**Proteome of Faecalibacterium prausnitzii DSM 17677 grown alone on fructose [1-287 of 1151]**

Faecalibacterium prausnitzii is one of the most abundant butyrate producers in the human colon and is widely studied for its anti-inflammatory properties. It was grown anaerobically as a single strain in YCFA medium with fructose, and whole-cell protein from the pellet was analysed by gel-based label-free mass spectrometry.

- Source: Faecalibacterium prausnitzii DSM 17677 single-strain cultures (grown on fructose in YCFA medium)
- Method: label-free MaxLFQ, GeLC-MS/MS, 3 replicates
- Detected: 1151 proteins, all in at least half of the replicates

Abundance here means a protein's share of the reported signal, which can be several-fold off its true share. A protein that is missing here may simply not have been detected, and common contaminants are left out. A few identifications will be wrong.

1. WP_005932742.1, acetyl-CoA C-acetyltransferase | 35000 ppm
2. WP_005930548.1, elongation factor Tu | 35000 ppm
3. WP_005931138.1, type I glyceraldehyde-3-phosphate dehydrogenase | 34000 ppm
4. WP_035394767.1, nitrogen fixation protein NifU | 33000 ppm
5. WP_005932744.1, enoyl-CoA hydratase | 20000 ppm
6. WP_005929303.1, bifunctional 4-hydroxy-3-methylbut-2-enyl diphosphate reductase/30S ribosomal protein S1 | 19000 ppm
7. WP_035394757.1, formate C-acetyltransferase | 16000 ppm
8. WP_005932746.1, 3-hydroxybutyryl-CoA dehydrogenase | 16000 ppm
9. WP_005934816.1, phosphoenolpyruvate carboxykinase (ATP) | 15000 ppm
10. WP_035394408.1, 50S ribosomal protein L21 | 14000 ppm
11. WP_005932902.1, elongation factor P | 13000 ppm
12. WP_005931064.1, phosphoglycerate kinase | 13000 ppm
13. WP_005932750.1, electron transfer flavoprotein subunit beta/FixA family protein | 12000 ppm
14. WP_005931061.1, triose-phosphate isomerase | 11000 ppm
15. WP_005935203.1, class II fructose-1,6-bisphosphate aldolase | 10000 ppm
16. WP_005932752.1, electron transfer flavoprotein subunit alpha/FixB family protein | 10000 ppm
17. WP_005932850.1, elongation factor Ts | 9900 ppm
18. WP_005934907.1, 50S ribosomal protein L6 | 9800 ppm
19. WP_005931165.1, 50S ribosomal protein L7/L12 | 9200 ppm
20. WP_005931181.1, 50S ribosomal protein L11 | 8800 ppm
21. WP_005933408.1, phospho-sugar mutase | 8200 ppm
22. WP_035394124.1, hypothetical protein | 7900 ppm
23. WP_005929090.1, pyruvate:ferredoxin (flavodoxin) oxidoreductase | 7900 ppm
24. FAEPRAA2165_01342, Microbial anti-inflammatory molecule | 7800 ppm
25. WP_005935358.1, sn-glycerol-3-phosphate ABC transporter ATP-binding protein UgpC | 7700 ppm
26. WP_005932748.1, acyl-CoA dehydrogenase | 7200 ppm
27. WP_005934920.1, 50S ribosomal protein L4 | 6500 ppm
28. WP_035393670.1, purine-nucleoside phosphorylase | 5800 ppm
29. WP_005934893.1, 30S ribosomal protein S4 | 5700 ppm
30. WP_099357292.1, substrate-binding domain-containing protein | 5600 ppm
31. WP_035394456.1, 50S ribosomal protein L19 | 5600 ppm
32. WP_035394747.1, DNA-directed RNA polymerase subunit alpha | 5500 ppm
33. WP_005931168.1, 50S ribosomal protein L10 | 5300 ppm
34. WP_035394088.1, 30S ribosomal protein S2 | 5100 ppm
35. WP_035394840.1, ACP S-malonyltransferase | 5100 ppm
36. WP_035393473.1, ABC transporter substrate-binding protein | 4900 ppm
37. WP_005931922.1, hypothetical protein | 4900 ppm
38. WP_035393669.1, BMP family ABC transporter substrate-binding protein | 4800 ppm
39. WP_005934828.1, hypothetical protein | 4800 ppm
40. WP_005933879.1, ribosome recycling factor | 4800 ppm
41. WP_035393267.1, hypothetical protein | 4600 ppm
42. WP_005932669.1, propionyl-CoA carboxylase | 4600 ppm
43. WP_005931058.1, 2,3-bisphosphoglycerate-independent phosphoglycerate mutase | 4500 ppm
44. WP_005932243.1, twin-arginine translocation signal domain-containing protein | 4400 ppm
45. WP_005934342.1, trigger factor | 4200 ppm
46. WP_005932672.1, oxaloacetate decarboxylase subunit alpha | 3900 ppm
47. WP_005930157.1, pyruvate, phosphate dikinase | 3800 ppm
48. WP_035394668.1, extracellular solute-binding protein | 3800 ppm
49. WP_005933521.1, ABC transporter substrate-binding protein | 3700 ppm
50. WP_005935034.1, flavocytochrome c | 3600 ppm
51. WP_005934906.1, 50S ribosomal protein L18 | 3600 ppm
52. WP_035393712.1, uracil phosphoribosyltransferase | 3500 ppm
53. WP_005935295.1, acyl carrier protein | 3400 ppm
54. WP_099357176.1, aspartate--tRNA(Asn) ligase | 3400 ppm
55. WP_005934921.1, 50S ribosomal protein L3 | 3300 ppm
56. WP_005933929.1, YebC/PmpR family DNA-binding transcriptional regulator | 3100 ppm
57. WP_005929625.1, twin-arginine translocation signal domain-containing protein | 3000 ppm
58. WP_005932823.1, IMP dehydrogenase | 2800 ppm
59. WP_099357340.1, translation initiation factor IF-3 | 2700 ppm
60. WP_005933510.1, 30S ribosomal protein S6 | 2700 ppm
61. WP_005934900.1, adenylate kinase | 2600 ppm
62. WP_005931184.1, transcription termination/antitermination protein NusG | 2500 ppm
63. WP_005934505.1, acetate kinase | 2400 ppm
64. WP_005934905.1, 30S ribosomal protein S5 | 2400 ppm
65. WP_035394477.1, aspartate carbamoyltransferase | 2400 ppm
66. WP_005929235.1, carbon starvation protein A | 2400 ppm
67. WP_035394078.1, reverse rubrerythrin-1 | 2400 ppm
68. WP_005932368.1, methylglyoxal synthase | 2300 ppm
69. WP_005935131.1, dTDP-4-dehydrorhamnose 3,5-epimerase | 2300 ppm
70. WP_005930261.1, F0F1 ATP synthase subunit beta | 2200 ppm
71. WP_005932941.1, glucose-6-phosphate isomerase | 2200 ppm
72. WP_005930193.1, HPr family phosphocarrier protein | 2100 ppm
73. WP_005934665.1, molecular chaperone DnaK | 2100 ppm
74. WP_005934841.1, carbohydrate kinase | 2100 ppm
75. WP_035394122.1, 4Fe-4S binding protein | 2000 ppm
76. WP_005932613.1, bifunctional metallophosphatase/5'-nucleotidase | 2000 ppm
77. WP_035393289.1, methionine adenosyltransferase | 2000 ppm
78. WP_005931436.1, sugar kinase | 2000 ppm
79. WP_035394444.1, aspartate-semialdehyde dehydrogenase | 2000 ppm
80. WP_097770979.1, transcription termination/antitermination protein NusA | 2000 ppm
81. WP_005934832.1, glycoside hydrolase family 32 protein | 2000 ppm
82. WP_035393999.1, LL-diaminopimelate aminotransferase | 1900 ppm
83. WP_005935636.1, cell division protein FtsZ | 1900 ppm
84. WP_035393334.1, phosphoribosylaminoimidazolesuccinocarboxamide synthase | 1900 ppm
85. WP_005930190.1, phosphoenolpyruvate--protein phosphotransferase | 1900 ppm
86. WP_005932891.1, ribosome silencing factor | 1800 ppm
87. WP_035393285.1, orotate phosphoribosyltransferase | 1800 ppm
88. WP_005932252.1, ATP-binding cassette domain-containing protein | 1800 ppm
89. WP_035393193.1, glucosamine-6-phosphate deaminase | 1800 ppm
90. WP_005929998.1, 50S ribosomal protein L13 | 1800 ppm
91. WP_005929276.1, orotidine-5'-phosphate decarboxylase | 1800 ppm
92. WP_005928481.1, transketolase family protein | 1800 ppm
93. WP_005934917.1, 50S ribosomal protein L2 | 1800 ppm
94. WP_005934211.1, 4-hydroxy-tetrahydrodipicolinate synthase | 1700 ppm
95. WP_005930302.1, glucose-1-phosphate adenylyltransferase | 1700 ppm
96. WP_005933880.1, UMP kinase | 1700 ppm
97. WP_005936491.1, glucose-1-phosphate thymidylyltransferase RfbA | 1700 ppm
98. WP_005930299.1, glucose-1-phosphate adenylyltransferase subunit GlgD | 1700 ppm
99. WP_005936500.1, dTDP-glucose 4,6-dehydratase | 1700 ppm
100. WP_035394824.1, adenylosuccinate synthase | 1700 ppm
101. WP_005933898.1, NADP-specific glutamate dehydrogenase | 1700 ppm
102. WP_035393660.1, FprA family A-type flavoprotein | 1600 ppm
103. WP_005929296.1, deoxyribose-phosphate aldolase | 1600 ppm
104. WP_005930390.1, 1-phosphofructokinase | 1600 ppm
105. WP_005932785.1, aminopeptidase | 1600 ppm
106. WP_005932905.1, hypothetical protein | 1600 ppm
107. WP_005935299.1, acetyl-CoA carboxylase carboxyltransferase subunit alpha | 1600 ppm
108. WP_005936447.1, cysteine synthase A | 1600 ppm
109. WP_035393344.1, twin-arginine translocation signal domain-containing protein | 1500 ppm
110. WP_005929676.1, hypothetical protein | 1500 ppm
111. WP_035393178.1, transketolase | 1500 ppm
112. WP_005931176.1, 50S ribosomal protein L1 | 1500 ppm
113. WP_005933386.1, adenine phosphoribosyltransferase | 1500 ppm
114. WP_035393842.1, ABC transporter ATP-binding protein | 1500 ppm
115. WP_098922298.1, ATP-dependent Clp endopeptidase proteolytic subunit ClpP | 1500 ppm
116. WP_097771886.1, glutamine synthetase type III | 1500 ppm
117. WP_005932328.1, glycogen/starch/alpha-glucan phosphorylase | 1500 ppm
118. WP_097771893.1, translational GTPase TypA | 1400 ppm
119. WP_005929673.1, hypothetical protein | 1400 ppm
120. WP_035394173.1, lactaldehyde reductase | 1400 ppm
121. WP_005929268.1, glutamine-hydrolyzing carbamoyl-phosphate synthase small subunit | 1400 ppm
122. WP_005929477.1, 6-phospho-beta-glucosidase | 1400 ppm
123. WP_082210751.1, histidinol-phosphatase HisJ family protein | 1300 ppm
124. WP_035394787.1, acyl--CoA ligase | 1300 ppm
125. WP_005928706.1, 50S ribosomal protein L11 methyltransferase | 1300 ppm
126. WP_005929853.1, DUF1788 domain-containing protein | 1300 ppm
127. WP_005929278.1, dihydroorotase | 1300 ppm
128. WP_035393384.1, flavodoxin family protein | 1300 ppm
129. WP_035394911.1, xanthine phosphoribosyltransferase | 1300 ppm
130. WP_005932217.1, CdaR family transcriptional regulator | 1300 ppm
131. WP_005933450.1, zinc-ribbon domain-containing protein | 1300 ppm
132. WP_005928461.1, cytidylate kinase-like family protein | 1300 ppm
133. WP_005931805.1, phosphate acetyltransferase | 1300 ppm
134. WP_035394752.1, 30S ribosomal protein S16 | 1300 ppm
135. WP_005931401.1, mannonate dehydratase | 1300 ppm
136. WP_005929274.1, dihydroorotate dehydrogenase electron transfer subunit | 1300 ppm
137. WP_035395069.1, C69 family dipeptidase | 1200 ppm
138. WP_005936461.1, ribose-phosphate pyrophosphokinase | 1200 ppm
139. WP_005934679.1, peptidylprolyl isomerase | 1200 ppm
140. WP_005935145.1, electron transport complex subunit RsxC | 1200 ppm
141. WP_099357267.1, KH domain-containing protein | 1200 ppm
142. WP_005929185.1, serine--tRNA ligase | 1200 ppm
143. WP_005933140.1, polyribonucleotide nucleotidyltransferase | 1200 ppm
144. WP_035394610.1, glutamate--tRNA ligase | 1200 ppm
145. WP_035394642.1, NTP transferase domain-containing protein | 1200 ppm
146. WP_005932353.1, rod shape-determining protein | 1200 ppm
147. WP_005935367.1, transcription elongation factor GreA | 1100 ppm
148. WP_005933702.1, transcription antitermination factor NusB | 1100 ppm
149. WP_005932671.1, biotin/lipoyl-binding protein | 1100 ppm
150. WP_005932536.1, co-chaperone GroES | 1100 ppm
151. WP_035395010.1, DegV family protein | 1100 ppm
152. WP_005932370.1, nitroreductase | 1100 ppm
153. WP_005932298.1, proline--tRNA ligase | 1100 ppm
154. WP_005932539.1, chaperonin GroEL | 1100 ppm
155. WP_005931478.1, glucuronate isomerase | 1100 ppm
156. WP_005930554.1, 30S ribosomal protein S12 | 1100 ppm
157. WP_099357254.1, dipeptidase B | 1100 ppm
158. WP_082210757.1, elongation factor G | 1100 ppm
159. WP_005935155.1, RnfABCDGE type electron transport complex subunit B | 1100 ppm
160. WP_005934452.1, hypothetical protein | 1000 ppm
161. WP_005934384.1, DNA mismatch repair protein MutS | 1000 ppm
162. WP_097772530.1, glycine--tRNA ligase | 1000 ppm
163. WP_005928694.1, N-acetylglucosamine-6-phosphate deacetylase | 1000 ppm
164. WP_005931014.1, cytidine deaminase | 1000 ppm
165. WP_147585100.1, phosphoribosylformylglycinamidine synthase | 1000 ppm
166. WP_097771144.1, 6-phosphofructokinase | 1000 ppm
167. WP_005928997.1, trigger factor | 1000 ppm
168. WP_035393397.1, DegV family protein | 1000 ppm
169. WP_005931434.1, bifunctional 4-hydroxy-2-oxoglutarate aldolase/2-dehydro-3-deoxy-phosphogluconate aldolase | 1000 ppm
170. WP_005935297.1, acetyl-CoA carboxylase carboxyltransferase subunit beta | 1000 ppm
171. WP_005932707.1, UDP-N-acetylmuramoyl-L-alanine--D-glutamate ligase | 1000 ppm
172. WP_005930269.1, F0F1 ATP synthase subunit alpha | 990 ppm
173. WP_005934941.1, extracellular solute-binding protein | 970 ppm
174. WP_005931397.1, mannitol dehydrogenase family protein | 960 ppm
175. WP_005934719.1, RpiB/LacA/LacB family sugar-phosphate isomerase | 960 ppm
176. WP_005930560.1, DNA-directed RNA polymerase subunit beta' | 960 ppm
177. WP_005933865.1, flavodoxin-dependent (E)-4-hydroxy-3-methylbut-2-enyl-diphosphate synthase | 950 ppm
178. WP_005932193.1, phosphoribosylformylglycinamidine cyclo-ligase | 950 ppm
179. WP_035393983.1, hypothetical protein | 950 ppm
180. WP_005934972.1, pyruvate formate lyase-activating protein | 940 ppm
181. WP_005932199.1, phosphoribosylaminoimidazolecarboxamide formyltransferase | 940 ppm
182. WP_005935201.1, bifunctional folylpolyglutamate synthase/dihydrofolate synthase | 940 ppm
183. WP_035393744.1, NAD(P)-dependent glycerol-3-phosphate dehydrogenase | 940 ppm
184. WP_005934620.1, YggS family pyridoxal phosphate-dependent enzyme | 930 ppm
185. WP_005934646.1, twin-arginine translocase TatA/TatE family subunit | 930 ppm
186. WP_050762763.1, M24 family metallopeptidase | 930 ppm
187. WP_082210803.1, PFL family protein | 930 ppm
188. WP_005935175.1, DegV family protein | 890 ppm
189. WP_005929284.1, Sapep family Mn(2+)-dependent dipeptidase | 890 ppm
190. WP_005935141.1, hypothetical protein | 880 ppm
191. WP_005930542.1, glutamine-hydrolyzing GMP synthase | 870 ppm
192. WP_005934653.1, diguanylate cyclase | 870 ppm
193. WP_005932200.1, phosphoribosylamine--glycine ligase | 870 ppm
194. WP_005928879.1, argininosuccinate synthase | 860 ppm
195. WP_005934830.1, GTP-binding protein | 850 ppm
196. WP_005936441.1, glutamine--tRNA ligase/YqeY domain fusion protein | 850 ppm
197. WP_005933130.1, translation initiation factor IF-2 | 820 ppm
198. WP_035393990.1, inosine monophosphate cyclohydrolase | 810 ppm
199. WP_099357311.1, FMN-binding protein | 810 ppm
200. WP_005930972.1, phenylalanine--tRNA ligase subunit alpha | 810 ppm
201. WP_099357179.1, DivIVA domain-containing protein | 810 ppm
202. WP_005934526.1, iron-containing alcohol dehydrogenase | 810 ppm
203. WP_005928846.1, glycoside hydrolase family 3 protein | 810 ppm
204. WP_035394885.1, M3 family oligoendopeptidase | 810 ppm
205. WP_099357303.1, DNA-directed RNA polymerase subunit beta | 810 ppm
206. WP_005931925.1, ferredoxin-like protein | 800 ppm
207. WP_099357181.1, threonine synthase | 800 ppm
208. WP_005935590.1, DUF1292 domain-containing protein | 800 ppm
209. WP_005933380.1, alanine--tRNA ligase | 800 ppm
210. WP_097773338.1, amino acid ABC transporter substrate-binding protein | 790 ppm
211. WP_005930096.1, hypothetical protein | 790 ppm
212. WP_005932693.1, peptide deformylase | 790 ppm
213. WP_035393390.1, PTS glucose transporter subunit IIA | 780 ppm
214. WP_005931526.1, toxic anion resistance protein | 780 ppm
215. WP_005933848.1, Asp23/Gls24 family envelope stress response protein | 780 ppm
216. WP_005928700.1, PTS transporter subunit EIIC | 770 ppm
217. WP_005929272.1, dihydroorotate dehydrogenase | 770 ppm
218. WP_005929208.1, M18 family aminopeptidase | 760 ppm
219. WP_005934206.1, ACT domain-containing protein | 760 ppm
220. WP_005935313.1, 3-hydroxyacyl-ACP dehydratase FabZ | 750 ppm
221. WP_005928825.1, glycoside hydrolase family 2 protein | 750 ppm
222. WP_035394396.1, diaminopimelate decarboxylase | 750 ppm
223. WP_005929193.1, TrkA family potassium uptake protein | 740 ppm
224. WP_097771118.1, tyrosine--tRNA ligase | 740 ppm
225. WP_050762810.1, threonine--tRNA ligase | 740 ppm
226. WP_005934814.1, tryptophan--tRNA ligase | 730 ppm
227. WP_082210798.1, recombinase RecA | 730 ppm
228. WP_097773091.1, DNA polymerase III subunit beta | 710 ppm
229. WP_035394619.1, lysozyme M1 (1,4-beta-N-acetylmuramidase) | 710 ppm
230. WP_005934878.1, RidA family protein | 710 ppm
231. WP_005933006.1, methionine--tRNA ligase | 710 ppm
232. WP_005929020.1, hypothetical protein | 700 ppm
233. WP_005933459.1, HU family DNA-binding protein | 690 ppm
234. WP_005934836.1, sugar ABC transporter permease | 690 ppm
235. WP_005935350.1, ABC transporter substrate-binding protein | 690 ppm
236. WP_005932736.1, butyryl-CoA:acetate CoA-transferase | 690 ppm
237. WP_035393563.1, sulfide/dihydroorotate dehydrogenase-like FAD/NAD-binding protein | 680 ppm
238. WP_005929308.1, (d)CMP kinase | 680 ppm
239. WP_005933700.1, Asp23/Gls24 family envelope stress response protein | 680 ppm
240. WP_005936494.1, dTDP-4-dehydrorhamnose reductase | 670 ppm
241. WP_035395013.1, UDP-N-acetylglucosamine 1-carboxyvinyltransferase | 670 ppm
242. WP_005929169.1, 16S rRNA (guanine(527)-N(7))-methyltransferase RsmG | 660 ppm
243. WP_005930117.1, Cof-type HAD-IIB family hydrolase | 660 ppm
244. WP_035394393.1, di-trans,poly-cis-decaprenylcistransferase | 660 ppm
245. WP_005934521.1, cysteine desulfurase | 660 ppm
246. WP_099357205.1, 1-deoxy-D-xylulose-5-phosphate reductoisomerase | 660 ppm
247. WP_035394699.1, ROK family glucokinase | 650 ppm
248. WP_005929611.1, histidine phosphatase family protein | 650 ppm
249. WP_005931574.1, sugar ABC transporter ATP-binding protein | 650 ppm
250. WP_005935303.1, DUF561 domain-containing protein | 640 ppm
251. WP_005934701.1, response regulator transcription factor | 640 ppm
252. WP_099357185.1, noncanonical pyrimidine nucleotidase, YjjG family | 640 ppm
253. WP_035393739.1, hypothetical protein | 630 ppm
254. WP_005933513.1, single-stranded DNA-binding protein | 630 ppm
255. WP_035394155.1, twin-arginine translocation signal domain-containing protein | 620 ppm
256. WP_005932665.1, sporulation protein YtfJ | 620 ppm
257. WP_005933847.1, DAK2 domain-containing protein | 620 ppm
258. WP_005931471.1, tagaturonate reductase | 610 ppm
259. WP_005932253.1, Tat pathway signal sequence | 610 ppm
260. WP_005933531.1, hypothetical protein | 610 ppm
261. WP_005934520.1, Fe-S cluster assembly scaffold protein NifU | 610 ppm
262. WP_005929188.1, HAD family hydrolase | 610 ppm
263. WP_005932760.1, 2Fe-2S iron-sulfur cluster binding domain-containing protein | 600 ppm
264. WP_035393488.1, thioredoxin, partial | 600 ppm
265. WP_005928716.1, HAD family phosphatase | 590 ppm
266. WP_005929264.1, HU family DNA-binding protein | 590 ppm
267. WP_035394994.1, hypothetical protein | 590 ppm
268. WP_005933001.1, hypothetical protein | 580 ppm
269. WP_035393789.1, PH domain-containing protein | 580 ppm
270. WP_097771158.1, ATP-dependent Clp protease ATP-binding subunit ClpX | 580 ppm
271. WP_005931845.1, hypoxanthine phosphoribosyltransferase | 580 ppm
272. WP_005934513.1, alpha/beta hydrolase | 580 ppm
273. WP_005934255.1, rRNA maturation RNase YbeY | 560 ppm
274. WP_005935533.1, ribonuclease III | 560 ppm
275. WP_005931783.1, putative lipase/acylhydrolase | 560 ppm
276. WP_005932883.1, signal recognition particle-docking protein FtsY | 560 ppm
277. WP_035393763.1, hypothetical protein | 550 ppm
278. WP_005934705.1, 5'-methylthioadenosine/adenosylhomocysteine nucleosidase | 540 ppm
279. WP_035394769.1, histidine--tRNA ligase | 540 ppm
280. WP_005931857.1, 50S ribosomal protein L9 | 530 ppm
281. WP_005931205.1, arginine--tRNA ligase | 530 ppm
282. WP_005933076.1, peptidase T | 520 ppm
283. WP_005933098.1, trigger factor | 520 ppm
284. WP_005935024.1, hypothetical protein | 520 ppm
285. WP_005928748.1, thioesterase family protein | 510 ppm
286. WP_005932189.1, 5-(carboxyamino)imidazole ribonucleotide mutase | 510 ppm
287. WP_005931839.1, hypothetical protein | 510 ppm

Glycolytic enzymes and the butyryl-CoA pathway rank near the top, together with formate C-acetyltransferase (pyruvate formate-lyase) and pyruvate:ferredoxin oxidoreductase. The microbial anti-inflammatory molecule (MAM), a secreted protein characteristic of this species, is among the more abundant cellular proteins.